Ca8 (Carbonic anhydrase-related protein), Rattus norvegicus [Q5PPN4]

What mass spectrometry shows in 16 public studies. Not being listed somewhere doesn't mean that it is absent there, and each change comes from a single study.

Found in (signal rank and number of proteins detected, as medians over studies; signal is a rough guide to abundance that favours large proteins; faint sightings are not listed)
* cerebellar white matter: #73 of 4900 (1 study)
* cerebellum molecular layer: #95 of 5100 (1 study)
* brain: #530 of 3700 (4 studies, 340 to 1600)
* INS-1E cells: #940 of 6300 (2 studies, 890 to 990)
* submandibular gland: #2300 of 4700 (1 study)
* oligodendrocyte precursor cells: #2100 of 3400 (1 study)
* liver: #2600 of 3900 (4 studies, 1700 to 3400)
* medial prefrontal cortex: #3100 of 4500 (1 study)

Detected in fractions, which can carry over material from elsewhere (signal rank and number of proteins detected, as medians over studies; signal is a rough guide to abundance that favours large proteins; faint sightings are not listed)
* INS-1E cells, cytoplasm: #430 of 6800 (1 study)

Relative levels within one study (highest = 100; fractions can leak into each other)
* fractions of INS-1E cells: cytoplasm 100, whole 29, nucleus 1, membranes 1

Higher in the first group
* pregnancy (day 18 of gestation) vs non-pregnant — liver of adult female Wistar rats — 2.1x (n=7)
* ZSF1 obese HFpEF vs WKY control — liver of rats — 16x (n=5)
* 6 days of differentiation vs undifferentiated — primary oligodendrocyte precursor cells from neonatal rat cortex, differentiated in culture — 2.6x (n=2)

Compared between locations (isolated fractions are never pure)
* cytoplasm vs total lysate — Rattus norvegicus INS-1E cells — 2.6x higher (n=3)
* membrane fraction vs total lysate — Rattus norvegicus INS-1E cells — 52x lower (n=3)
* nucleus vs total lysate — Rattus norvegicus INS-1E cells — 30x lower (n=3)